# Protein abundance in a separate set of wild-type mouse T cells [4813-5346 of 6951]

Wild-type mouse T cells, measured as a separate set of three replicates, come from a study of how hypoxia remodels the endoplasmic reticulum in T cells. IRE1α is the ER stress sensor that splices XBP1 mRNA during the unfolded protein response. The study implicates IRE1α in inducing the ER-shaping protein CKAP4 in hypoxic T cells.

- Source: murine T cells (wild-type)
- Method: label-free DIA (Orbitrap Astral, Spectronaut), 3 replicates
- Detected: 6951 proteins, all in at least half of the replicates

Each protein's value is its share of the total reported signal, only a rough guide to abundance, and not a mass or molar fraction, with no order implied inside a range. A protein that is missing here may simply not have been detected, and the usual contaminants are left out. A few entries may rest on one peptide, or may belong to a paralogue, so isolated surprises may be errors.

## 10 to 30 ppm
Acad10 [Q8K370]; Acbd6 [Q9D061]; Actr6 [Q9D864]; Adam17 [Q9Z0F8]; Agpat1 [O35083]; Aim2 [Q91VJ1]; Akap10 [O88845]; Akap8l [Q9R0L7]; Akirin2 [B1AXD8]; Alas1 [Q8VC19]; Aldh5a1 [Q8BWF0]; Alkbh6 [Q8K2U2]; Alkbh7 [Q9D6Z0]; Amacr [O09174]; Ambra1 [A2AH22]; Amfr [Q9R049]; Anapc11 [Q9CPX9]; Ankrd39 [Q9D2X0]; Antkmt [Q501J2]; Ap1s2 [Q9DB50]; Appl2 [Q8K3G9].
Arhgap26 [Q6ZQ82]; Arl2bp [Q9D385]; Arl5b [Q9D4P0]; Arln [Q99M08]; Asb3 [Q9WV72]; Asb6 [Q91ZU1]; Atf3 [Q60765]; Atg16l1 [Q8C0J2]; Atg16l2 [Q6KAU8]; Atg4a [Q8C9S8]; Atg9a [Q68FE2]; Atpaf2 [Q91YY4]; Bag3 [Q9JLV1]; Baiap2 [Q8BKX1]; Banp [Q8VBU8]; Bcas3 [Q8CCN5]; Bcl11b [Q99PV8]; Bet1l [O35153]; Bicral [Q8CHH5]; Blm [O88700]; Bloc1s4 [Q8VED2].
Bnip3 [O55003]; Borcs6 [Q9D6W8]; Borcs8 [Q9D6Y4]; C1galt1 [Q9JJ06]; Caap1 [Q8VDY9]; Cacul1 [Q8R0X2]; Calcoco1 [Q8CGU1]; Camk1d [Q8BW96]; Capn5 [O08688]; Carmil2 [Q3V3V9]; Cbr4 [Q91VT4]; Cbx8 [Q9QXV1]; Cc2d1a [Q8K1A6]; Ccdc174 [Q3U155]; Ccdc47 [Q9D024]; Ccdc59 [Q8R2N0]; Ccdc61 [Q3UJV1]; Ccp110 [Q7TSH4]; Cd27 [P41272]; Cd69 [P37217]; Cd84 [Q18PI6].
Cdc37l1 [Q9CZP7]; Cep120 [Q7TSG1]; Cep135 [Q6P5D4]; Cep350 [E9Q309]; Cep41 [Q99NF3]; Cep97 [Q9CZ62]; Cfl2 [P45591]; Chd7 [A2AJK6]; Chmp6 [P0C0A3]; Chsy1 [Q6ZQ11]; Chtf8 [P0CG15]; Cir1 [Q9DA19]; Ckap2l [Q7TS74]; Clk2 [O35491]; Cln5 [Q3UMW8]; Clptm1l [Q8BXA5]; Cnot6 [Q8K3P5]; Cnst [Q8CBC4]; Col1a1 [P11087]; Col4a1 [P02463]; Commd4 [Q9CQ02].
Commd7 [Q8BG94]; Comtd1 [Q8BIG7]; Coq4 [Q8BGB8]; Cpeb4 [Q7TN98]; Cpne2 [P59108]; Crlf2 [Q8CII9]; Crtc1 [Q68ED7]; Crybg3 [Q80W49]; Csad [Q9DBE0]; Ctla4 [P09793]; Custos [Q3UY34]; Cutc [Q9D8X1]; Cwf19l2 [Q8BG79]; Cyp2s1 [Q9DBX6]; D3Ertd751e [Q8BGN2]; Dars2 [Q8BIP0]; Dcakd [Q8BHC4]; Dctd [Q8K2D6]; Ddit4 [Q9D3F7]; Dennd1a [Q8K382]; Derl1 [Q99J56].
Desi1 [Q9CQT7]; Dguok [Q9QX60]; Dhcr7 [O88455]; Dhx33 [Q80VY9]; Dis3l [Q8C0S1]; Dnajc21 [E9Q8D0]; Dnttip1 [Q99LB0]; Dock5 [B2RY04]; Dock6 [Q8VDR9]; Dtnbp1 [Q91WZ8]; Dus1l [Q8C2P3]; Eif2ak3 [Q9Z2B5]; Eif4ebp2 [P70445]; Elovl1 [Q9JLJ5]; Emc3 [Q99KI3]; Enah [Q03173]; Eogt [Q8BYW9]; Ep400 [Q8CHI8]; Ercc3 [P49135]; Ercc4 [Q9QZD4]; Erg28 [Q9ERY9].
Erlec1 [Q8VEH8]; Erlin1 [Q91X78]; Espl1 [P60330]; Ets1 [P27577]; Eya3 [P97480]; Faap100 [A2ACJ2]; Fads2 [Q9Z0R9]; Fam111a [Q9D2L9]; Fam168a [Q8BGZ2]; Fam169b [Q8CHT6]; Fam20b [Q8VCS3]; Fam221a [Q8C790]; Fam83h [Q148V8]; Fbn2 [Q61555]; Fbrs [Q8R089]; Fbxl15 [Q91W61]; Fbxo38 [Q8BMI0]; Fbxo45 [Q8K3B1]; Fhip1b [Q3U2I3]; Fignl1 [Q8BPY9]; Fpgs [P48760].
Fut8 [Q9WTS2]; Gba2 [Q69ZF3]; Gemin7 [Q9CWY4]; Gga3 [Q8BMI3]; Gmnn [O88513]; Gng10 [Q9CXP8]; Gnl3l [Q6PGG6]; Golt1b [Q9CR60]; Gpbp1 [Q6NXH3]; Gps2 [Q921N8]; Gramd4 [Q8CB44]; Grpel2 [O88396]; Gstk1 [Q9DCM2]; Gtf2h4 [O70422]; Haao [Q78JT3]; Hacd2 [Q9D3B1]; Hdac10 [Q6P3E7]; Hemk1 [Q921L7]; Hexim2 [Q3TVI4]; Hikeshi [Q9DD02]; Hint3 [Q9CPS6].
Hltf [Q6PCN7]; Hps5 [P59438]; Hrob [Q32P12]; Hsdl1 [Q8BTX9]; Hus1 [Q8BQY8]; Iba57 [Q8CAK1]; Ibtk [Q6ZPR6]; Idua [P48441]; Iigp1 [Q9QZ85]; Il2rg [P34902]; Ilrun [Q3TT38]; Impact [O55091]; Ino80b [Q99PT3]; Ints6 [Q6PCM2]; Ints8 [Q80V86]; Ipcef1 [Q5DU31]; Irgq [Q8VIM9]; Itfg2 [Q91WI7]; Itga6 [Q61739]; Itm2c [Q91VK4]; Itprid2 [Q922B9].
Itsn1 [Q9Z0R4]; Jmjd7 [P0C872]; Kansl1 [Q80TG1]; Kat5 [Q8CHK4]; Katna1 [Q9WV86]; Kbtbd2 [G3X9X1]; Kctd8 [Q50H33]; Kdm5b [Q80Y84]; Kdm6a [O70546]; Kdm8 [Q9CXT6]; Kif1c [O35071]; Kif7 [B7ZNG0]; Kit [P05532]; Klrk1 [O54709]; Knop1 [Q9Z2Q2]; Kptn [Q8VCX6]; Kxd1 [Q80XH1]; Kyat1 [Q8BTY1]; L2hgdh [Q91YP0]; Ldlrap1 [Q8C142]; Lemd2 [Q6DVA0].
Lgals9 [O08573]; Lgalsl [Q8VED9]; Lin54 [Q571G4]; Lrrc8a [Q80WG5]; Lsm10 [Q8QZX5]; Luzp1 [Q8R4U7]; Lyrm4 [Q8K215]; Mad2l1bp [Q9DCX1]; Maip1 [Q8BHE8]; Malsu1 [Q9CWV0]; Man1b1 [A2AJ15]; Man2a2 [Q8BRK9]; Map1lc3b [Q9CQV6]; Map3k1 [P53349]; Map3k8 [Q07174]; Map7 [O88735]; Mau2 [Q9D2X5]; Mcat [Q8R3F5]; Mcrs1 [Q99L90]; Mcu [Q3UMR5]; Mecp2 [Q9Z2D6].
Med13 [Q5SWW4]; Med21 [Q9CQ39]; Med30 [Q9CQI9]; Med7 [Q9CZB6]; Med9 [Q8VCS6]; Mef2a [Q60929]; Melk [Q61846]; Mettl15 [Q9DCL4]; Mettl21A [Q9CQL0]; Mettl23 [A2AA28]; Mettl4 [Q3U034]; Mettl5 [Q8K1A0]; Mib2 [Q8R516]; Mief1 [Q8BGV8]; Mif4gd [Q3UBZ5]; Mink1 [Q9JM52]; Minpp1 [Q9Z2L6]; Mkln1 [O89050]; Mlf2 [Q99KX1]; Mlxip [Q2VPU4]; Mmgt1 [Q8K273].
Mocos [Q14CH1]; Mocs2 [Q9Z224]; Morf4l1 [P60762]; Mpc2 [Q9D023]; Mpp2 [Q9WV34]; Mrgbp [Q9DAT2]; Mrpl22 [Q8BU88]; Mrpl4 [Q9DCU6]; Mrpl48 [Q8JZS9]; Mrpl55 [Q9CZ83]; Mrpl9 [Q99N94]; Mrps10 [Q80ZK0]; Mrps16 [Q9CPX7]; Mrps21 [P58059]; Mrps25 [Q9D125]; Msl1 [Q6PDM1]; Mtmr14 [Q8VEL2]; Mto1 [Q923Z3]; Mtres1 [Q9CQF4]; Mzt2 [Q9CQ25]; N4bp1 [Q6A037].
Naa38 [Q9D2U5]; Nabp1 [Q8BGW5]; Naf1 [Q3UMQ8]; Napsa [O09043]; Nars2 [Q8BGV0]; Nat9 [Q3UG98]; Nckipsd [Q9ESJ4]; Ncoa2 [Q61026]; Ndufa9 [Q9DC69]; Ndufab1 [Q9CR21]; Ndufb6 [Q3UIU2]; Ndufs5 [Q99LY9]; Nedd9 [O35177]; Nfat5 [Q9WV30]; Nfatc3 [P97305]; Nfya [P23708]; Nrbf2 [Q8VCQ3]; Nrde2 [Q80XC6]; Nsd1 [O88491]; Nsl1 [Q8K305]; Nudt4 [Q8R2U6].
Nufip1 [Q9QXX8]; Ofd1 [Q80Z25]; Ogfod1 [Q3U0K8]; Oxr1 [Q4KMM3]; P0C913 (Overexpressed in colon carcinoma 1 protein homolog); Pagr1a [Q99L02]; Pan2 [Q8BGF7]; Pcgf5 [Q3UK78]; Pdcd7 [Q9WTY1]; Pde3b [Q61409]; Pde7a [P70453]; Pdp1 [Q3UV70]; Pdzd8 [B9EJ80]; Pex16 [Q91XC9]; Phax [Q9JJT9]; Phkb [Q7TSH2]; Pip5k1a [P70182]; Pithd1 [Q8BWR2]; Poc5 [Q9DBS8]; Polr3b [P59470]; Polr3d [Q91WD1].
Polr3f [Q921X6]; Polr3g [Q6NXY9]; Ppox [P51175]; Ppt2 [O35448]; Praf2 [Q9JIG8]; Prcp [Q7TMR0]; Prepl [Q8C167]; Prkci [Q62074]; Prmt6 [Q6NZB1]; Prr11 [Q8BHE0]; Prr12 [E9PYL2]; Psen1 [P49769]; Psmb5 [O55234]; Psrc1 [Q9D0P7]; Ptp4a2 [O70274]; Ptpmt1 [Q66GT5]; Ptprcap [Q64697]; Ptprj [Q64455]; Pusl1 [A2ADA5]; Pwwp3a [Q6DID5]; Q80X32 (UPF0461 protein C5orf24 homolog).
Q8C5K5 (Uncharacterized protein CXorf38 homolog); Q9CQ90 (Uncharacterized protein C9orf85 homolog); R3hcc1l [Q8BJM3]; R3hdm2 [Q80TM6]; Rab19 [P35294]; Rab3d [P35276]; Rad1 [Q9QWZ1]; Rad9a [Q9Z0F6]; Ralb [Q9JIW9]; Rangrf [Q9JIB0]; Rap2c [Q8BU31]; Rars2 [Q3U186]; Rasa4 [Q6PFQ7]; Rb1 [P13405]; Rbbp8 [Q80YR6]; Rbks [Q8R1Q9]; Rbm15b [Q6PHZ5]; Rbsn [Q80Y56]; Rc3h1 [Q4VGL6]; Rcbtb2 [Q99LJ7]; Rcc1l [Q9CYF5].
Relch [Q148V7]; Rest [Q8VIG1]; Rfx5 [Q9JL61]; Rhbdf2 [Q80WQ6]; Rimoc1 [Q8BR90]; Rint1 [Q8BZ36]; Rlig1 [Q8BHN7]; Rlim [Q9WTV7]; Rnf138 [Q9CQE0]; Rnf169 [E9Q7F2]; Rnf25 [Q9QZR0]; Rnf7 [Q9WTZ1]; Rp2 [Q9EPK2]; Rpain [Q9CWY9]; Rpap2 [Q8VC34]; Rpl39 [P62892]; Rrad [O88667]; Rtn4ip1 [Q924D0]; Rybp [Q8CCI5]; S100pbp [Q9D5K4]; Sacs [Q9JLC8].
Sco2 [Q8VCL2]; Scyl3 [Q9DBQ7]; Sdf2 [Q9DCT5]; Sdr39u1 [Q5M8N4]; Selenoi [Q80TA1]; Selenos [Q9BCZ4]; Selenow [P63300]; Senp6 [Q6P7W0]; Senp7 [Q8BUH8]; Senp8 [Q9D2Z4]; Serinc1 [Q9QZI8]; Setd6 [Q9CWY3]; Sft2d3 [Q9CSV6]; Sgf29 [Q9DA08]; Sgo1 [Q9CXH7]; Shprh [Q7TPQ3]; Sigmar1 [O55242]; Sirt6 [P59941]; Sirt7 [Q8BKJ9]; Slc12a4 [Q9JIS8]; Slc1a5 [P51912].
Slc25a10 [Q9QZD8]; Slc25a20 [Q9Z2Z6]; Slc25a22 [Q9D6M3]; Slc28a2 [O88627]; Slc35a1 [Q61420]; Slc35a2 [Q9R0M8]; Slc35f2 [Q7TML3]; Slc39a7 [Q31125]; Slco4a1 [Q8K078]; Slmap [Q3URD3]; Smad4 [P97471]; Smg1 [Q8BKX6]; Smg8 [Q8VE18]; Smpd2 [O70572]; Smtnl2 [Q8CI12]; Sp2 [Q9D2H6]; Sp4 [Q62445]; Spdl1 [Q923A2]; Specc1 [Q5SXY1]; Spg7 [Q3ULF4]; Spice1 [Q8C804].
Spin4 [Q8K1L2]; Spryd4 [Q91WK1]; Srgap1 [Q91Z69]; Ssh2 [Q5SW75]; Stx18 [Q8VDS8]; Sumf1 [Q8R0F3]; Supt7l [Q9CZV5]; Surf2 [P09926]; Suv39h1 [O54864]; Swi5 [Q8K3D3]; Syngr1 [O55100]; Sytl2 [Q99N50]; Syvn1 [Q9DBY1]; Szt2 [A2A9C3]; Tada1 [Q99LM9]; Taf3 [Q5HZG4]; Tanc1 [Q0VGY8]; Tango6 [Q8C3S2]; Tank [P70347]; Tapt1 [Q4VBD2]; Tasor [Q69ZR9].
Tax1bp3 [Q9DBG9]; Tbp [P29037]; Tdg [P56581]; Tesc [Q9JKL5]; Tex30 [Q3TUU5]; Tfcp2 [Q9ERA0]; Tgfb1 [P04202]; Timm23 [Q9WTQ8]; Timm29 [Q8BGX2]; Tlk1 [Q8C0V0]; Tmco4 [Q91WU4]; Tmem14c [Q9CQN6]; Tmem230 [Q8CIB6]; Tmem237 [Q3V0J1]; Tnfsf11 [O35235]; Tnrc6a [Q3UHK8]; Tns1 [E9Q0S6]; Togaram1 [Q6A070]; Tonsl [Q6NZL6]; Tor1aip2 [Q8BYU6]; Trabd [Q99JY4].
Trac [P01849]; Traf4 [Q61382]; Traf7 [Q922B6]; Trappc6a [Q78XR0]; Trip4 [Q9QXN3]; Trmt10c [Q3UFY8]; Trp53inp1 [Q9QXE4]; Tsc2 [Q61037]; Tsc22d2 [E9Q7M2]; Tspan31 [Q9CQ88]; Ttc33 [Q9D6K7]; Tuba8 [Q9JJZ2]; Tubgcp4 [Q9D4F8]; Tulp3 [O88413]; Txlng [Q8BHN1]; Txnrd3 [Q99MD6]; Ube2j1 [Q9JJZ4]; Ubn2 [Q80WC1]; Ubxn4 [Q8VCH8]; Ufsp2 [Q99K23]; Uqcc1 [Q9CWU6].
Uqcr10 [Q8R1I1]; Uqcrq [Q9CQ69]; Utp14b [Q6EJB6]; Uxs1 [Q91XL3]; Vars2 [Q3U2A8]; Vhl [P40338]; Vipas39 [Q8BGQ1]; Vldlr [P98156]; Vma12 [Q5SYH2]; Vmp1 [Q99KU0]; Vps37c [Q8R105]; Vps41 [Q5KU39]; Wac [Q924H7]; Wasl [Q91YD9]; Wdr37 [Q8CBE3]; Wdr45b [Q9CR39]; Wdr54 [Q9R0D8]; Wdr83 [Q9DAJ4]; Wdr90 [Q6ZPG2]; Xpnpep3 [B7ZMP1]; Xpo6 [Q924Z6].
Ydjc [Q14BV6]; Ythdc2 [B2RR83]; Zc3h10 [Q8R205]; Zc3h12d [Q8BIY3]; Zcchc17 [Q9ESX4]; Zcchc4 [Q8BKW4]; Zdhhc13 [Q9CWU2]; Zdhhc21 [Q9D270]; Zdhhc5 [Q8VDZ4]; Zmat2 [Q9CPW7]; Zmym3 [Q9JLM4]; Znf280c [Q6P3Y5]; Znf346 [Q9R0B7]; Znf451 [Q8C0P7]; Znf687 [Q9D2D7]; Znfx1 [Q8R151]; Znhit3 [Q9CQK1]; Znhit6 [Q3UFB2].

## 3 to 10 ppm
Ccdc85c [E9Q6B2]; Commd5 [Q8R395]; Cyth2 [P63034]; Foxo3 [Q9WVH4]; Klf13 [Q9JJZ6]; Lmf1 [Q3U3R4]; Pttg1ip [Q8R143]; Ralgapa2 [A3KGS3]; Sdcbp2 [Q99JZ0]; Tprn [A2AI08]; Yaf2 [Q99LW6]; Yif1b [Q9CX30].